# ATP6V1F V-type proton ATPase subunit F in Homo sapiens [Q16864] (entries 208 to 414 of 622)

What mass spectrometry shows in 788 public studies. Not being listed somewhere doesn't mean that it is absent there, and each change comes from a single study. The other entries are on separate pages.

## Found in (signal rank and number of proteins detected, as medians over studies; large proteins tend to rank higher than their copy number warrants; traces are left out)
- MCF-7 cells; #2200 of 5200 (20 studies, middle half 1200 to 2900)
- enteroids; #2500 of 6300 (1 study)
- H441 cells; #2700 of 7700 (2 studies, 1700 to 3800)
- skin fibroblasts; #2100 of 4500 (5 studies, 1400 to 5500)
- MV4-11 cells; #2400 of 6000 (5 studies, 1700 to 3100)
- RD cells; #2800 of 7700 (2 studies, 2000 to 3500)
- prostate cancer cells; #2900 of 8400 (2 studies, 2300 to 3500)
- THP-1 cells (Homo sapiens with Semliki Forest virus); #2200 of 4900 (1 study)
- TEX cells; #2600 of 6800 (1 study)
- astrocytes; #2200 of 4800 (2 studies, 1800 to 2500)
- SGBS preadipocytes; #1600 of 2600 (1 study)
- OV81.2 cells; #2700 of 7200 (1 study)
- exocrine pancreas; #2400 of 5800 (2 studies, 2200 to 2700)
- pancreatic tumor; #2900 of 8200 (2 studies, 2700 to 3000)
- granulosa cells; #2000 of 4000 (4 studies, 1700 to 2400)
- Ramos cells; #2400 of 5500 (4 studies, 1600 to 2700)
- pericytes (Homo sapiens with Severe acute respiratory syndrome coronavirus 2); #2600 of 6500 (1 study)
- peripheral blood mononuclear cells; #2500 of 6100 (4 studies, 1400 to 3100)
- DLD-1 cells; #3000 of 8900 (3 studies, 1700 to 3000)
- NB4 cells; #2200 of 4900 (2 studies, 1700 to 2800)
- tear fluid; #1800 of 3100 (3 studies, 1100 to 2100)
- H460 cells; #2600 of 6500 (1 study)
- iPSC-derived retinal pigment epithelium; #2800 of 7600 (1 study)
- HCT116 cells; #2500 of 6000 (21 studies, middle half 2200 to 3400)
- embryonic stem cells; #2700 of 7200 (5 studies, 1400 to 4000)
- A549-ACE2 cells; #2400 of 5400 (2 studies, 2300 to 2500)
- SK-N-SH cells (Homo sapiens with Severe acute respiratory syndrome coronavirus 2); #2200 of 4600 (1 study)
- A549-ACE2 cells (Homo sapiens with Severe acute respiratory syndrome coronavirus 2); #2400 of 5400 (2 studies, 2200 to 2500)
- dental pulp stem cells; #2100 of 4400 (1 study)
- iris; #1700 of 2800 (1 study)
- HK-2 cells (Homo sapiens with Severe acute respiratory syndrome coronavirus 2); #2100 of 4300 (1 study)
- LPS141 cells; #2600 of 6600 (1 study)
- AMO-1 cells; #2400 of 5300 (1 study)
- Huh7 cells; #2800 of 7500 (8 studies, middle half 2200 to 3900)
- HepG2 cells; #2600 of 6400 (16 studies, middle half 2000 to 3500)
- vertebra bone marrow; #2400 of 5400 (1 study)
- SW1990 cells; #2700 of 7000 (1 study)
- lung tumor; #2500 of 5700 (4 studies, 2300 to 2700)
- HEL cells; #2400 of 5500 (1 study)
- astrocytes (Homo sapiens with Severe acute respiratory syndrome coronavirus 2); #2500 of 5600 (1 study)
- iPSC-derived neurons; #2700 of 6600 (3 studies, 1200 to 3700)
- fibroblastic foci; #1700 of 2700 (1 study)
- SUM159PT cells; #2500 of 5600 (4 studies, 1400 to 3800)
- olfactory neuroepithelial cells; #1800 of 2900 (1 study)
- A549 cells (Homo sapiens with Influenza A virus); #2800 of 7100 (4 studies, 2600 to 3400)
- stem cell-derived cerebral organoids; #2500 of 5600 (1 study)
- 1321N1 cells; #3500 of 11000 (1 study)
- U2OS cells; #2800 of 7100 (8 studies, middle half 2400 to 3200)
- K562 cells; #2600 of 5900 (18 studies, middle half 2000 to 3000)
- pericytes; #2700 of 6500 (1 study)
- cultured cancer cells; #3100 of 8300 (1 study)
- SiHa cells (Homo sapiens with Human papillomavirus type 16); #2100 of 3900 (1 study)
- iPSC-derived neuronal cells; #3000 of 7600 (1 study)
- breast; #2900 of 7300 (1 study)
- stratum corneum; #2000 of 3500 (1 study)
- 1BR3-hTERT cells; #2900 of 7400 (1 study)
- HT-1080 cells; #3100 of 8200 (3 studies, 1600 to 3600)
- colorectal adenoma; #2700 of 6300 (2 studies, 2300 to 3100)
- carotid atherosclerotic plaque; #2300 of 4400 (1 study)
- lentoid bodies; #3200 of 8700 (1 study)
- lymphoma cell lines; #3300 of 9100 (1 study)
- BT-474 cells; #2600 of 5800 (4 studies, 1600 to 3600)
- liver metastasis; #2900 of 7000 (1 study)
- skin-derived mast cells; #2200 of 4100 (1 study)
- patient-derived glioblastoma cells; #2200 of 4100 (1 study)
- ME-1 cells; #2600 of 5800 (1 study)
- coronary artery endothelial cells; #2400 of 4700 (3 studies, 1500 to 2900)
- Caco-2 cells; #2400 of 4900 (4 studies, 670 to 2800)
- Calu-3 cells; #3000 of 7400 (2 studies, 2800 to 3200)
- pancreatic ductal adenocarcinoma xenograft (Homo sapiens with Mus musculus); #1800 of 2800 (1 study)
- SKM-1 cells; #2700 of 6000 (1 study)
- transplanted colon organoids; #2400 of 4700 (1 study)
- RPTEC/TERT1 cells; #1800 of 2700 (1 study)
- SIG-M5 cells; #2700 of 5800 (1 study)
- blood neutrophils; #2200 of 3800 (5 studies, 1200 to 3400)
- colorectal tumor; #3200 of 8000 (2 studies, 2900 to 3400)
- right atrial appendage; #2200 of 3900 (1 study)
- pancreatic cancer cells; #3000 of 7000 (2 studies)
- OE33 cells; #2600 of 5500 (1 study)
- peripheral blood leukemia cells; #2700 of 5600 (3 studies, 2600 to 2900)
- CuFi-5 cells; #2200 of 3700 (1 study)
- AGS cells; #2600 of 5300 (3 studies, 2400 to 2600)
- Calu-3 cells (Homo sapiens with Severe acute respiratory syndrome coronavirus 2); #3100 of 7400 (3 studies, 3000 to 3600)
- HFFF2 cells; #2900 of 6700 (1 study)
- ML-2 cells; #2700 of 5800 (1 study)
- Kasumi-1 cells; #2600 of 5200 (2 studies, 2000 to 3200)
- skeletal muscle myotubes; #2100 of 3300 (1 study)
- HPAC cells; #2800 of 6100 (1 study)
- cultured adipocytes; #2800 of 6000 (1 study)
- Caco-2 cells (Homo sapiens with Severe acute respiratory syndrome coronavirus 2); #2600 of 5100 (4 studies, 1900 to 3000)
- DU145 cells; #2900 of 6200 (2 studies, 1800 to 3900)
- CD34+ bone marrow cells; #2300 of 4100 (1 study)
- aortic endothelial cells; #2800 of 6100 (2 studies, 2000 to 3700)
- HPNE cells; #2600 of 4900 (1 study)
- LS1034 cells; #3200 of 7900 (1 study)
- OCI-AML5 cells; #2800 of 5900 (1 study)
- SK-MEL-147 cells; #3300 of 8000 (1 study)
- Hs 578T cells; #2700 of 5600 (2 studies, 2600 to 2900)
- AsPC-1 cells; #3000 of 6700 (1 study)
- SaOS-2 cells; #2700 of 5400 (2 studies, 1600 to 3800)
- MelJuSo cells; #3000 of 6700 (1 study)
- cancer cell lines; #3100 of 6900 (2 studies, 2200 to 4000)
- Panc-1 cells; #3000 of 6600 (5 studies, 2200 to 3300)
- AC16 cells; #3000 of 6500 (2 studies, 2600 to 3300)
- Huh7 xenograft tumor (Homo sapiens with Mus musculus); #2500 of 4400 (1 study)
- gastric cancer cell lines; #3200 of 7500 (1 study)
- MOLT-4 cells; #2900 of 6100 (1 study)
- kidney endothelial cells; #3400 of 8500 (1 study)
- DAOY cells; #2900 of 5900 (2 studies, 1700 to 4000)
- A549 cells; #3100 of 6900 (19 studies, middle half 2400 to 3800)
- A375 cells; #2900 of 6100 (9 studies, middle half 2900 to 3800)
- 22Rv1 cells; #2900 of 6000 (5 studies, 1600 to 3800)
- LP-1 cells; #3400 of 8100 (1 study)
- myoblasts (Homo sapiens with Zika virus); #2200 of 3300 (1 study)
- SK-N-BE(2) cells; #2800 of 5600 (1 study)
- pluripotent stem cells; #2800 of 5600 (1 study)
- lung endothelial cells; #3500 of 8500 (1 study)
- HUVEC; #3500 of 8500 (3 studies, 2300 to 4100)
- low-density neutrophils; #2100 of 3100 (1 study)
- endothelial cells; #2500 of 4300 (1 study)
- GAMG cells; #3200 of 7000 (2 studies, 2600 to 3700)
- liver; #2700 of 5000 (6 studies, 2300 to 3200)
- fibroblasts (Homo sapiens with human cytomegalovirus); #3100 of 6600 (1 study)
- cortical organoids; #2700 of 4900 (3 studies, 1800 to 3000)
- HMC3 cells; #3400 of 8100 (2 studies, 3100 to 3700)
- cardiac endothelial cells; #3500 of 8400 (1 study)
- NALM-6 cells; #3500 of 8100 (1 study)
- ovarian tumor; #3300 of 7300 (3 studies, 3000 to 3500)
- EOL-1 cells; #2900 of 5900 (1 study)
- pancreatic duct-like organoids; #2800 of 5200 (2 studies, 2300 to 3200)
- myoblasts; #2200 of 3400 (1 study)
- myocardium; #3000 of 6000 (1 study)
- right atrium; #2800 of 5300 (1 study)
- A549 cells (Homo sapiens with Severe acute respiratory syndrome coronavirus 2); #2600 of 4500 (3 studies, 1700 to 2700)
- A673 cells; #3100 of 6300 (1 study)
- LM3 cells; #2800 of 5300 (1 study)
- astrocytes (Homo sapiens with Human immunodeficiency virus 1 with Severe acute respiratory syndrome coronavirus 2); #2900 of 5600 (1 study)
- 451Lu cells; #2400 of 4000 (1 study)
- peripheral blood AML blasts; #2900 of 5500 (1 study)
- blood; #2300 of 3400 (1 study)
- blood outgrowth endothelial cells; #3600 of 8300 (1 study)
- ABC-1 cells; #2200 of 3300 (1 study)
- A2780 cells; #3300 of 7300 (3 studies, 1500 to 3700)
- brain endothelial cells; #3600 of 8500 (1 study)
- brain microvascular endothelial cells; #2900 of 5300 (3 studies, 2500 to 2900)
- skeletal muscle fibers; #2200 of 3200 (1 study)
- PL-21 cells; #3000 of 5700 (1 study)
- A-498 cells; #3400 of 7400 (1 study)
- embryoid bodies; #3300 of 7200 (1 study)
- NT2-D1 cells; #2700 of 4800 (1 study)
- MDA-MB-231 cells; #3000 of 5700 (15 studies, middle half 2600 to 3700)
- MRC-5 cells; #2700 of 4700 (2 studies, 2200 to 3200)
- blood platelets; #2500 of 4100 (1 study)
- hepatocytes; #2700 of 4800 (2 studies, 2000 to 3500)
- SK-N-BE(2) cells (Homo sapiens with Human alphaherpesvirus 3); #3000 of 5600 (1 study)
- LX-2 cells; #3400 of 7300 (2 studies, 2900 to 3800)
- AML blasts; #3000 of 5800 (2 studies, 2600 to 3400)
- BT-20 cells; #3100 of 6000 (2 studies, 1700 to 4500)
- kidney tubular epithelial cells; #3800 of 9200 (1 study)
- Ewing sarcoma cells; #3400 of 7300 (1 study)
- left atrium; #2900 of 5300 (1 study)
- melanoma; #3400 of 7400 (2 studies, 2500 to 4400)
- MRC-5 cells (Homo sapiens with Simian adenovirus Y25 with Severe acute respiratory syndrome coronavirus 2); #3100 of 5900 (1 study)
- liver sinusoidal endothelial cells; #3300 of 6800 (1 study)
- dentate gyrus; #2800 of 4900 (1 study)
- U937 cells; #2900 of 5400 (6 studies, 1100 to 4500)
- A431 cells; #3200 of 6200 (2 studies, 2200 to 4100)
- MIA PaCa-2 cells; #2900 of 5200 (5 studies, 1600 to 5400)
- sperm; #2800 of 5000 (4 studies, 950 to 3300)
- iPSC-derived neural cells; #3700 of 8300 (1 study)
- liver endothelial cells; #3700 of 8400 (1 study)
- HEK293A cells; #2700 of 4400 (1 study)
- LNCaP cells; #3200 of 6300 (5 studies, 1200 to 4200)
- craniopharyngioma; #2400 of 3600 (1 study)
- dermal microvascular endothelial cells; #3300 of 6700 (2 studies, 3200 to 3400)
- TT cells; #3600 of 8100 (1 study)
- colon mucosa; #2700 of 4600 (2 studies, 2600 to 2900)
- U1 cells (Homo sapiens with Human immunodeficiency virus 1); #3300 of 6400 (1 study)
- WaGa cells (Homo sapiens with Merkel cell polyomavirus); #2500 of 4000 (1 study)
- BLM cells; #3600 of 7700 (1 study)
- liver spheroids; #3100 of 5900 (1 study)
- N/TERT-1 keratinocytes; #3400 of 6900 (1 study)
- SW620 cells; #3500 of 7200 (2 studies, 2700 to 4300)
- HEL92.1.7 cells; #3100 of 5800 (1 study)
- lung microvascular endothelial cells; #2800 of 4600 (1 study)
- MEL202 R625G-DEG cells; #3600 of 7900 (1 study)
- iPSC-derived astrocytes; #3400 of 6800 (3 studies, 2200 to 3800)
- KG-1 cells; #3200 of 6000 (1 study)
- ARPE-19 cells; #3300 of 6600 (2 studies, 3000 to 3600)
- SET-2 cells; #3200 of 5900 (1 study)
- KG-1a cells; #3200 of 6000 (1 study)
- N/TERT keratinocytes; #2800 of 4700 (1 study)
- bone marrow plasma cells; #3200 of 5900 (1 study)
- honeycomb cyst airway; #2500 of 3500 (1 study)
- induced hepatocytes; #3200 of 5900 (1 study)
- HAP1 cells; #3600 of 7600 (5 studies, 2200 to 6100)
- OCI-AML2 cells; #3000 of 5200 (2 studies, 2700 to 3400)
- A375R cells; #3100 of 5600 (1 study)
- HT-29 cells; #4000 of 9100 (3 studies, 2200 to 4100)
- iPSC-derived midbrain progenitor cells; #3400 of 6700 (1 study)
- mesenchymal stem cells; #3400 of 6300 (3 studies, 2300 to 3400)
- valve interstitial cells; #3700 of 7600 (1 study)
- NCI-H1975 cells; #3800 of 7900 (1 study)
- HFFF-TERT fibroblasts (Homo sapiens with Human betaherpesvirus 5); #3600 of 7000 (2 studies, 3200 to 4000)
- SKOV3-IP1 cells; #3400 of 6300 (1 study)
- urinary bladder; #2900 of 4600 (1 study)
- A1847 cells; #2900 of 4400 (1 study)